NADH-ubiquinone oxidoreductase chain 4 (Mt-nd4), Rattus norvegicus

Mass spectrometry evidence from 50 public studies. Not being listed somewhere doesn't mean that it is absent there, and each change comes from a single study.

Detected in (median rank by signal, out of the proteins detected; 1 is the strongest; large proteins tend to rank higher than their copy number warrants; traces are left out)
- heart left ventricle [rank 480 of 3400 (3 studies, 450 to 900)]
- gastrocnemius muscle [rank 180 of 400 (1 study)]
- heart ventricle [rank 450 of 2100 (1 study)]
- atrial cardiomyocytes [rank 710 of 4400 (1 study)]
- heart [rank 560 of 2100 (11 studies, middle half 430 to 930)]
- kidney tubules [rank 1000 of 5900 (1 study)]
- medial amygdala [rank 1000 of 4500 (1 study)]
- primary hepatocytes [rank 780 of 2200 (1 study)]
- glomerulus [rank 1300 of 6200 (1 study)]
- left ventricle [rank 1300 of 5400 (1 study)]
- INS-1E cells [rank 1400 of 6300 (2 studies, 1300 to 1500)]
- neocortex [rank 1000 of 3300 (1 study)]
- spinal cord [rank 1400 of 4900 (3 studies, 700 to 1700)]
- cultured neuronal cells [rank 1600 of 6300 (1 study)]
- lateral septum [rank 1300 of 3800 (1 study)]
- trigeminal ganglion [rank 1500 of 4800 (1 study)]
- kidney [rank 2100 of 7600 (2 studies, 1000 to 3200)]
- hippocampus [rank 1600 of 4400 (6 studies, 820 to 3800)]
- nucleus accumbens [rank 2100 of 5900 (2 studies, 1300 to 2900)]
- right ventricle [rank 1600 of 3200 (2 studies, 330 to 2800)]
- liver [rank 2000 of 3900 (4 studies, 1100 to 2500)]
- brain [rank 2600 of 5700 (2 studies, 1600 to 3600)]
- RCS cells [rank 2000 of 3400 (1 study)]
- cardiac fibroblasts [rank 1900 of 2800 (1 study)]
- cardiomyocytes [rank 2500 of 4200 (2 studies, 1400 to 3600)]
- neurointermediate lobe of pituitary [rank 3500 of 7000 (1 study)]
- bone marrow mesenchymal stromal cells [rank 3800 of 7300 (1 study)]
- left atrium [rank 3300 of 5600 (1 study)]
- right atrium [rank 3400 of 5700 (1 study)]
- medial prefrontal cortex [rank 3100 of 4500 (1 study)]
- NR8383 cells [rank 4000 of 6000 (1 study)]

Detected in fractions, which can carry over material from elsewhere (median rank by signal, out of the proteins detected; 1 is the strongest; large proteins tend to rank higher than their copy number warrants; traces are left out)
- INS-1E cells, nucleus [rank 480 of 9300 (1 study)]
- cultured neurons, membranes [rank 480 of 2300 (1 study)]
- INS-1E cells, membranes [rank 1400 of 9300 (1 study)]

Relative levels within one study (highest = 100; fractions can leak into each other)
- fractions of INS-1E cells: nucleus 100, membranes 17, whole 16

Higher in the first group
- cryoapplication spinal cord injury site vs intact (15 h) [spinal cord of adult Sprague-Dawley rats]: 1.7× (n=2)

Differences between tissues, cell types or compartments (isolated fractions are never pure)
- cardiac fibroblasts vs cardiomyocytes [Rattus norvegicus]: 2.2× lower (n=3)
- nucleus vs total lysate [Rattus norvegicus INS-1E cells]: 6.1× higher (n=3)
- left atrium vs left ventricle [heart tissue of rats]: 4.9× lower (n=3)